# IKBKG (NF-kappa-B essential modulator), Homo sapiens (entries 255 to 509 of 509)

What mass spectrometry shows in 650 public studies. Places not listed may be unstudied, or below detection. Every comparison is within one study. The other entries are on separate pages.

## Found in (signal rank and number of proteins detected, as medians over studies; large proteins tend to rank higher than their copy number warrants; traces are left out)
- U2OS cells — #3100 of 6700 (11 studies, middle half 2700 to 3600)
- skin fibroblasts — #2500 of 4400 (5 studies, 1600 to 3500)
- MCF-7 cells — #3200 of 6900 (15 studies, middle half 2500 to 3600)
- Hs 578T cells — #2900 of 5600 (2 studies, 2700 to 3000)
- NCI-H2030 cells — #3000 of 6200 (1 study)
- HFFF-TERT fibroblasts (Homo sapiens with Human betaherpesvirus 5) — #3200 of 7000 (2 studies, 2800 to 3600)
- brain endothelial cells — #3500 of 8500 (1 study)
- BEAS-2B cells — #2700 of 5100 (2 studies, 1600 to 3900)
- blood — #2200 of 3400 (1 study)
- breast tumor — #2700 of 4900 (3 studies, 2500 to 3200)
- HEK293T cells — #2900 of 5800 (27 studies, middle half 2200 to 3500)
- Panc 10.05 cells — #2900 of 5500 (1 study)
- SNU-423 cells — #3100 of 6600 (1 study)
- brain microvascular endothelial cells — #2700 of 4900 (5 studies, 2100 to 2800)
- imBMEP-A cells — #2300 of 3500 (1 study)
- cardiac organoids — #3100 of 6600 (1 study)
- KARPAS-45 cells — #2200 of 3400 (1 study)
- 1BR3-hTERT cells — #3300 of 7400 (1 study)
- iPSC-derived neural cells — #3500 of 8300 (1 study)
- HEK293 cells — #3300 of 7100 (28 studies, middle half 2800 to 3800)
- pericytes — #3200 of 6500 (1 study)
- HEK293 Flp-In cells — #3600 of 8400 (1 study)
- MEL202 R625G-DEG cells — #3500 of 7900 (1 study)
- low-density neutrophils — #2300 of 3200 (1 study)
- myoblasts — #2300 of 3400 (1 study)
- blood outgrowth endothelial cells — #3600 of 8300 (1 study)
- HMEC-1 cells — #2300 of 3300 (1 study)
- esophagus — #2700 of 4700 (2 studies, 2200 to 3300)
- AMO-1 cells — #2900 of 5300 (1 study)
- liver metastasis — #3400 of 7000 (1 study)
- A549 cells (Homo sapiens with Influenza A virus) — #3400 of 7100 (4 studies, 2900 to 4400)
- OE33 cells — #3000 of 5500 (1 study)
- blastocyst — #3100 of 5800 (1 study)
- CD8+ CAR-T cells — #3200 of 6400 (1 study)
- bronchial epithelial cells — #3000 of 5500 (1 study)
- bone marrow mesenchymal stromal cells — #3100 of 5800 (1 study)
- bronchial epithelial cells (Homo sapiens with Severe acute respiratory syndrome coronavirus 2) — #3000 of 5400 (1 study)
- MCF10A cells — #3500 of 7300 (4 studies, 1500 to 3600)
- AML blasts — #2900 of 5000 (1 study)
- MIA PaCa-2 cells — #3200 of 6100 (5 studies, 2200 to 4600)
- Hep3B2.1-7 cells — #3400 of 6600 (1 study)
- pancreatic cancer cells — #3500 of 7000 (2 studies, 2600 to 4300)
- skin — #2700 of 4300 (2 studies, 2000 to 3400)
- iPSC-derived retinal pigment epithelium — #3600 of 7600 (1 study)
- SK-N-BE(2)-C cells — #2900 of 4700 (1 study)
- iPSC-derived neuronal cells — #3700 of 7600 (1 study)
- endothelial cells — #2800 of 4300 (1 study)
- double-positive cells — #3200 of 5800 (1 study)
- MDA-MB-231-LM2 cells — #3200 of 5600 (1 study)
- bronchial epithelial cells (Homo sapiens with Severe acute respiratory syndrome-related coronavirus) — #3100 of 5400 (1 study)
- glioblastoma cells — #3600 of 7200 (3 studies, 1700 to 3600)
- HCC1937 cells — #2700 of 4100 (1 study)
- DAOY cells — #3300 of 5900 (2 studies, 3000 to 3500)
- RPMI-8226 cells — #3300 of 6200 (2 studies, 2300 to 4400)
- LX-2 cells — #3600 of 7300 (2 studies, 3100 to 4200)
- low-grade serous ovarian carcinoma cell lines — #3100 of 5500 (1 study)
- TT cells — #3800 of 8100 (1 study)
- cultured cancer cells — #3900 of 8300 (1 study)
- macrophages — #2700 of 3900 (1 study)
- H1299 cells — #3700 of 7500 (2 studies, 2900 to 4500)
- telencephalic organoids — #3300 of 5900 (1 study)
- embryonic stem cells — #3900 of 8100 (4 studies, 2600 to 4500)
- cholangiocytes — #3700 of 7500 (1 study)
- HMC3 cells — #3900 of 8100 (2 studies, 3800 to 4000)
- SK-N-BE(2) cells — #3500 of 6600 (2 studies, 3300 to 3700)
- SH-SY5Y cells — #4000 of 8400 (9 studies, middle half 2700 to 4600)
- colon cancer cells — #3400 of 6100 (1 study)
- kidney tubulointerstitium — #3600 of 6800 (1 study)
- EGI-1 cells — #3300 of 5800 (1 study)
- EA.hy926 cells — #3900 of 7900 (2 studies, 3000 to 4700)
- neurons — #3300 of 5800 (1 study)
- cardiac fibroblasts — #2700 of 3900 (1 study)
- CA1 region of hippocampus — #3200 of 5300 (1 study)
- white matter — #3600 of 6900 (1 study)
- keratinocytes — #3000 of 4600 (2 studies, 2900 to 3000)
- BT40 cells — #3000 of 4600 (1 study)
- umbilical vein endothelial cells — #3500 of 6200 (2 studies, 3100 to 3900)
- right atrium — #3200 of 5200 (1 study)
- KM12C cells — #3700 of 6800 (1 study)
- choroid plexus organoids — #3500 of 6300 (1 study)
- neural progenitor cells — #3600 of 6700 (2 studies, 3200 to 4100)
- trophoblast stem cells — #3200 of 5200 (2 studies, 2500 to 3900)
- DU145 cells — #3500 of 6200 (2 studies, 2900 to 4100)
- iPSC-derived astrocytes — #3800 of 6900 (2 studies, 3100 to 4400)
- PC-3 cells — #3900 of 7500 (5 studies, 2700 to 5000)
- OV81.2 cells — #3800 of 7200 (1 study)
- iPSC-derived dopaminergic neurons — #4200 of 8800 (1 study)
- hippocampus — #3200 of 5000 (2 studies, 3100 to 3400)
- AsPC-1 cells — #3700 of 6700 (1 study)
- DKFZ-BT66 cells — #3400 of 5700 (1 study)
- BT-20 cells — #4100 of 8100 (1 study)
- gastric cancer cell lines — #3900 of 7500 (1 study)
- HAP1 cells — #3900 of 7200 (8 studies, middle half 3700 to 4400)
- myocardium — #3500 of 6000 (1 study)
- NT2-D1 cells — #3200 of 5000 (1 study)
- peripheral blood leukemia cells — #3400 of 5600 (3 studies, 3000 to 3800)
- SCC13 cells — #3000 of 4400 (1 study)
- HMy2.C1R cells — #4100 of 7700 (1 study)
- melanoma — #4000 of 7400 (2 studies, 3500 to 4400)
- oral squamous cell carcinoma — #3100 of 4600 (1 study)
- BT-474 cells — #3500 of 5800 (4 studies, 2800 to 4100)
- Calu-3 cells (Homo sapiens with Severe acute respiratory syndrome coronavirus 2) — #4000 of 7500 (2 studies, 3900 to 4200)
- lentoid bodies — #4400 of 8700 (1 study)
- HFF-1 cells (Homo sapiens with Human betaherpesvirus 5) — #3300 of 5100 (1 study)
- brain — #3500 of 5700 (2 studies, 3100 to 4000)
- H460 cells — #3800 of 6500 (1 study)
- SK-N-SH cells (Homo sapiens with Severe acute respiratory syndrome coronavirus 2) — #3200 of 4600 (1 study)
- SUM159PT cells — #3500 of 5600 (5 studies, 3200 to 3900)
- OECM-1 cells — #3800 of 6700 (1 study)
- Huh7 cells (Homo sapiens with MERS coronavirus) — #3900 of 6900 (1 study)
- PNT1A cells — #3400 of 5300 (1 study)
- intestinal organoid monolayers (Homo sapiens with microbial community) — #3800 of 6300 (1 study)
- Huh7 cells — #4100 of 7600 (7 studies, 3600 to 5000)
- KM12SM cells — #3900 of 6700 (1 study)
- LNCaP AI cells — #3900 of 6700 (1 study)
- HPNE cells — #3400 of 4900 (1 study)
- astrocytes (Homo sapiens with Severe acute respiratory syndrome coronavirus 2) — #3600 of 5600 (1 study)
- HT-29 cells — #4400 of 8300 (4 studies, 1300 to 4600)
- MelJuSo cells — #3900 of 6700 (1 study)
- induced pluripotent stem cells — #4300 of 7900 (10 studies, middle half 4000 to 4800)
- HFFF-TERT fibroblasts (Homo sapiens with human cytomegalovirus) — #3700 of 5800 (1 study)
- HEK293T cells (Homo sapiens with Severe acute respiratory syndrome coronavirus 2) — #3600 of 5200 (1 study)
- iPSC-derived myoblasts — #3700 of 5700 (1 study)
- A431 cells — #4400 of 8000 (2 studies, 3600 to 5200)
- 22Rv1 cells — #3500 of 5100 (1 study)
- peripheral blood AML blasts — #3700 of 5500 (1 study)
- 2-cell embryo — #3900 of 6100 (1 study)
- A549 cells (Homo sapiens with Influenza B virus) — #3600 of 5300 (1 study)
- SaOS-2 cells — #4200 of 7000 (1 study)
- HepG2 cells — #4500 of 8200 (8 studies, middle half 4100 to 5100)
- HEL cells — #3700 of 5500 (1 study)
- ovarian tumor — #4300 of 7300 (3 studies, 4200 to 4600)
- 293T cells (Homo sapiens with Severe acute respiratory syndrome coronavirus 2) — #4400 of 7600 (1 study)
- Huh7 cells (Homo sapiens with Severe acute respiratory syndrome coronavirus 2) — #4400 of 7600 (1 study)
- 293T cells — #4400 of 7600 (1 study)
- VL-17A cells — #4000 of 6100 (1 study)
- LS174T cells — #4000 of 6000 (1 study)
- fibroblasts (Homo sapiens with Human betaherpesvirus 5) — #4300 of 6900 (1 study)
- SK-N-BE(2) cells (Homo sapiens with Human alphaherpesvirus 3) — #3800 of 5600 (1 study)
- MEG-01 cells — #4400 of 7300 (2 studies, 4000 to 4800)
- Huh7 cells (Homo sapiens with SARS coronavirus) — #4100 of 6500 (1 study)
- breast — #4200 of 6600 (2 studies, 3500 to 4900)
- midbrain organoids — #4100 of 6300 (1 study)
- lung adenocarcinoma cells — #4400 of 7100 (2 studies, 3600 to 5100)
- SU.86.86 cells — #4600 of 7900 (1 study)
- germinal vesicle oocytes — #4000 of 6000 (1 study)
- PSN1 cells — #4900 of 8900 (1 study)
- A2780 cells — #4600 of 7600 (2 studies, 4000 to 5100)
- cerebral organoids — #4300 of 6800 (3 studies, 2800 to 4600)
- BE(2)-C cells — #4500 of 7400 (1 study)
- QBI-293 cells — #4400 of 7000 (1 study)
- iPSC-derived cardiomyocytes — #4400 of 6500 (3 studies, 1800 to 6100)
- cervical squamous cell carcinoma cells — #4300 of 6300 (1 study)
- transplanted colon organoids — #4500 of 6700 (1 study)
- SKOV3-IP1 cells — #4400 of 6300 (1 study)
- induced neurons — #4800 of 7600 (3 studies, 3500 to 4800)
- hESC-derived organoids — #4700 of 7200 (1 study)
- colon goblet cells — #4600 of 6800 (1 study)
- KYSE-270 cells — #5100 of 8300 (1 study)
- articular chondrocytes — #4800 of 7200 (1 study)
- mammary xenograft tumor (Homo sapiens with Mus musculus) — #5100 of 8100 (1 study)
- trophectoderm-like cells — #5200 of 8600 (1 study)
- head and neck squamous cell carcinoma tumor — #5400 of 9200 (1 study)
- iPSC-derived neurons — #4800 of 7400 (2 studies, 4400 to 5300)
- medulloblastoma — #5200 of 8200 (1 study)
- medulloblastoma tumor — #5300 of 8300 (1 study)
- colon organoids — #5100 of 7500 (1 study)
- SW1463 cells — #5800 of 8600 (1 study)
- DLD-1 cells — #6200 of 9300 (2 studies, 5900 to 6600)

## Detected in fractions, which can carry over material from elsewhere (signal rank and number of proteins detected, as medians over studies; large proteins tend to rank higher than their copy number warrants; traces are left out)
- fibroblasts, cytosol — #1200 of 6100 (1 study)
- fibroblasts, cytosol (Homo sapiens with Murine respirovirus) — #1500 of 5900 (1 study)
- Jurkat cells, extracellular vesicles — #1400 of 4600 (1 study)

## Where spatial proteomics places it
- cytosol — U2OS cells, HEK293 cells, SGBS preadipocytes, THP-1 cells, A549 cells

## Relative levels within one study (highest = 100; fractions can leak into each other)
- haematopoietic and lymphoid cancer cell lines 100, skin cancer cell lines 57, kidney cancer cell lines 56, urinary tract cancer cells 55, down to biliary tract cancer cell lines 29
- BT-549 cells 100, HCC1954 cells 58, HCC1187 cells 51, LCC2 cells 45, down to HCC70 cells 25
- T47D cells 100, MDA-MB-157 cells 88, SUM149PT cells 82, HCC1419 cells 75, down to HCC1143 cells 42
- Kupffer cells 100, hepatic stellate cells 74, liver sinusoidal endothelial cells 68, hepatocytes 11
- foreskin fibroblasts 100, embryoid bodies 63, induced pluripotent stem cells 55
- foreskin fibroblasts 100, embryoid bodies 59, embryonic stem cells 55
- PL-21 cells 100, Mono-Mac-6 cells 89, OCI-AML2 cells 88, OCI-AML5 cells 82, down to SET-2 cells 47
- SK-MEL-1 cells 100, A375 cells 91, SH-4 cells 75, G-361 cells 72, down to RPMI-7951 cells 43
- COR-L24 cells 100, TT cells 54, KYSE-270 cells 25, SU.86.86 cells 25
- fractions of trophectoderm stem cells: nanovesicles 100, whole 41
- SNU-387 cells 100, PH5CH hepatocytes 75, HuH-1 cells 68, HLE cells 64, down to HepG2 cells 31
- HPAC cells 100, PANC-1 cells 45, Panc 10.05 cells 44, SW1990 cells 42, down to MIA PaCa-2 cells 20
- SNU-387 cells 100, PH5CM-LTb1 cells 84, PH5CH-LTm cells 81, PH5CH cells 76, down to HepG2 cells 31

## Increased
- SARS-CoV-2 infection vs mock — primary human brain astrocytes cultured from healthy cortical tissue — 1.5x (n=3)
- SARS-CoV-2 infection (24 h) vs mock — human Calu-3 cells — 1.6x (n=3)
- neoplastic parenchyma vs histologically healthy acinar parenchyma — microdissected parenchymal regions of pancreas from pancreatic ductal adenocarcinoma patients — 2.3x (n=9)
- CSC-enriched spheroids in serum-free 3D culture vs adherent parental cells in serum-containing medium — human HCT116 colorectal cancer cells — 5.2x (n=3)
- doxycycline-induced SPG7 E409Q vs uninduced (DMSO) — human HEK cells with inducible His-tagged SPG7 — 2x (n=5)
- PSTK knockout vs wild type — human HT-1080 cells — 2.3x (n=5)
- PSTK knockout vs wild type, both treated with BSO — human HT-1080 cells — 3.1x (n=5)
- day 17 of differentiation vs day 0 — human induced pluripotent stem cells differentiated into keratinocytes in culture — 1.9x (n=5)
- ATP6V1E1 knockdown vs non-targeting control — lysosomes isolated by Lyso-IP from human K562 CRISPRi cells (total lysosomal extract) — 1.9x (n=3)
- long-term estrogen-deprived (LTED) vs parental, both serum-starved and unstimulated — human MCF7 breast cancer cells — 1.5x (n=3)
- long-term estrogen-deprived (LTED) cells in their own estrogen-free medium vs parental cells in normal medium — human MCF7 breast cancer cells — 1.5x (n=3)
- 48 h after enzymatic dissociation vs undissociated monolayer — human induced pluripotent stem cell-derived retinal pigment epithelium monolayers — 1.3x (n=3)
- MZ1-resistant vs parental — human SUM159 breast cancer cells — 2x (n=4)
- 1 nM R1881 for 28 h vs DMSO — human VCaP prostate cancer cells after 2 days in hormone-deprived medium — 1.6x (n=3)

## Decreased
- osteogenic induction for 14 days vs growth medium (day 0), mock control cells — human ASC/TERT1 adipose-derived mesenchymal stem cells carrying an empty vector — 1.7x (n=3)
- EBV infection (4 days) vs uninfected — primary B cells isolated from human peripheral blood and cultured — 1.5x (n=3)
- EBV infection (7 days) vs uninfected — primary B cells isolated from human peripheral blood and cultured — 1.5x (n=3)
- EBV infection (14 days) vs uninfected — primary B cells isolated from human peripheral blood and cultured — 1.4x (n=3)
- EBV infection (28 days) vs uninfected — primary B cells isolated from human peripheral blood and cultured — 1.4x (n=3)
- development group (neonates and infants) vs children and adults — brain microvessels isolated from post-mortem human cortex — 2.4x (n=10)
- cortical organoids (IDMA medium) vs undifferentiated iPSCs — 10-week cortical organoids differentiated from human induced pluripotent stem cells vs human induced pluripotent stem cells (UCLiOO017-A-1 line) — 2.5x (n=3)
- simvastatin (25 µM, 48 h) vs vehicle control — human HepG2 cells — quantified only in control (n=3, technical repeats)
- narciclasine (24 h) vs DMSO — human HMC3 microglial cells — 1.6x (n=3)
- RSL3 vs vehicle (DMSO) — human HT-1080 fibrosarcoma cells — 1.3x (n=3)
- DMAG-17 (3 days) vs untreated — proliferative early-passage human IMR90 lung fibroblasts — 1.9x (n=3)
- day 14 of neuronal induction vs undifferentiated iPSCs — human iPSC-derived cells carrying doxycycline-inducible NGN2, cultured feeder-free — 1.5x (n=3)
- iPSC 201B7 vs parental dermal fibroblasts — human induced pluripotent stem cells 201B7 vs human dermal fibroblasts HDF1388 in culture — 2.3x (n=3)
- day 14 of neuronal differentiation vs undifferentiated iPSCs — human KOLF2.1J iPSCs differentiated into neurons in culture — 2.5x (n=5)
- day 21 of neuronal differentiation vs undifferentiated iPSCs — human KOLF2.1J iPSCs differentiated into neurons in culture — 3.7x (n=5)
- day 7 of differentiation vs day 0 iPSCs — human Ff-I01 iPSCs differentiated into hepatocyte-like cells in 2D culture — 1.7x (n=3)
- day 9 of differentiation vs day 0 iPSCs — human Ff-I01 iPSCs differentiated into hepatocyte-like cells in 2D culture — 1.5x (n=3)
- day 11 of differentiation vs day 0 iPSCs — human Ff-I01 iPSCs differentiated into hepatocyte-like cells in 2D culture — 1.5x (n=3)
- day 13 of differentiation vs day 0 iPSCs — human Ff-I01 iPSCs differentiated into hepatocyte-like cells in 2D culture — 1.6x (n=3)
- 500 nM brequinar (7 days) vs DMSO — human PaTu-8902 pancreatic cancer cells — 1.4x (n=3)
- day 18 vs day 0 of neuronal induction, 3D culture — human ReNcell neural stem cells differentiated into neurons — 1.4x (n=2)
- hypoxia vs normoxia, both at pH 6.4 — human SW1222 colorectal cancer cells — 1.9x (n=3)

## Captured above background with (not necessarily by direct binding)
- TurboID-SCAPER pull-down vs untagged cells, both with combretastatin A4 — streptavidin pull-downs of biotinylated proteins from human Flp-In T-REx HEK293 cells — 3.8x (n=2)
- RIPK2-miniTurbo pull-down vs GFP-miniTurbo, both DMSO — streptavidin pull-downs of miniTurbo proximity labelling in human Flp-In T-REx 293 cells — 2.1x (n=3)
- TwinStrep-AMPK alpha1 pull-down vs vector control pull-down — Strep affinity pull-downs from human HEK293T cells — 11x (n=3)
- APEX2-HspB2 with equimolar HspB3 vs APEX2-NLS control — streptavidin pull-downs of biotinylated proteins from human HEK293T cells — 2.6x (n=2)
- BirA-TRIM2 wild type vs BirA alone, both with proteasome inhibitor — streptavidin pull-downs of biotinylated AviTag-ubiquitin from human HEK293T cells co-expressing HA-BirA fusions — 2.6x (n=4)
- biotinylated TNF pulldown vs unlabeled TNF control — TNF receptor complexes pulled down with TNF from human melanoma cells — 4.1x (n=3)

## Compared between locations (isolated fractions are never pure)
- immune-enriched vs tumor-enriched cellular neighborhood — archival FFPE triple-negative breast cancer tissue, laser-microdissected cellular neighborhoods — 1.7x higher (n=4)
- nucleus vs cytosol, resting cells — Homo sapiens CD4+ T cells — 4.2x lower (n=3)
- membrane/organelle fraction vs cytosol, resting cells — Homo sapiens CD4+ T cells — 3.3x lower (n=3)
- fibroblasts vs iPSCs — Homo sapiens — 1.8x higher (n=3)
- foreskin fibroblasts vs H9 embryonic stem cells — Homo sapiens — 1.8x higher (n=3)
- foreskin fibroblasts vs HS980 embryonic stem cells — Homo sapiens — 1.5x higher (n=3)
- hepatic stellate cells vs hepatocytes — Homo sapiens — 6.9x higher (n=3)
- HepG2 cells vs PH5CH hepatocytes — Homo sapiens — 2.5x lower (n=3)
- HT-29 cells vs iPSCs — Homo sapiens — 1.7x higher (n=3)
- hiPS cells vs HEK293 cells, both carrying inducible KRAB-dCas9 — Homo sapiens — 3.2x lower (n=3)
- liver sinusoidal endothelial cells vs hepatocytes — Homo sapiens — 6.3x higher (n=3)
- stroma vs tumor epithelium — Homo sapiens — 1.7x higher (n=15)
- extruded nanovesicles vs whole cell lysate — Homo sapiens trophectoderm stem cells — 2.1x higher (n=5)

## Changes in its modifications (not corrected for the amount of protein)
- S196 phosphorylation (Q9Y6K9): USP7 inhibitor (4 h) vs untreated — human retinal pigment epithelial cells — 1.5x higher (n=2)
- S196 phosphorylation (Q9Y6K9): okadaic acid vs untreated — human retinal pigment epithelial cells — 1.5x higher (n=3)
- S252 phosphorylation (Q9Y6K9): okadaic acid vs untreated — human retinal pigment epithelial cells — 1.8x higher (n=3)
- S252 phosphorylation (Q9Y6K9): SCF (30 min) vs untreated — human skin-derived mast cells cultured from skin — 1.8x lower (n=3)
- S252 phosphorylation (Q9Y6K9): SCF (30 min) vs untreated — human skin-derived mast cells cultured from foreskin tissue — 1.8x lower (n=3)
- S31 phosphorylation (Q9Y6K9): Salmonella infection (30 min) vs uninfected — human HCT116 cells — 1.9x higher (n=3)
- S377 phosphorylation (Q9Y6K9): 10% serum (10 min) vs untreated — human cardiac myocytes (HCM) in culture — 1.7x higher (n=4)
- S377 phosphorylation (Q9Y6K9): additional 10% serum (10 min) vs untreated — human SU-DHL-4 cells — 110x lower (n=4)
- S387 phosphorylation (Q9Y6K9): 10% serum (10 min) vs untreated — human cardiac myocytes (HCM) in culture — 9.3x lower (n=4)
- S387 phosphorylation (Q9Y6K9): cisplatin for 24 h vs untreated, V5-CT45 cells — human OVCAR5 ovarian cancer cells — 1.6x lower (n=4)
- S387 phosphorylation (Q9Y6K9): DYRK1A(WT)-SFB overexpression vs parental — human RPE-1 retinal pigment epithelial cells — 1.5x higher (n=4)
- S43 phosphorylation (Q9Y6K9): Salmonella infection (30 min) vs uninfected — human HCT116 cells — 6.6x higher (n=3)
- S43 phosphorylation (Q9Y6K9): Salmonella infection (2 h) vs uninfected — human HCT116 cells — 2.8x higher (n=3)
- S43 phosphorylation (Q9Y6K9): Salmonella infection for 2 h vs 30 min — human HCT116 cells — 2.4x lower (n=3)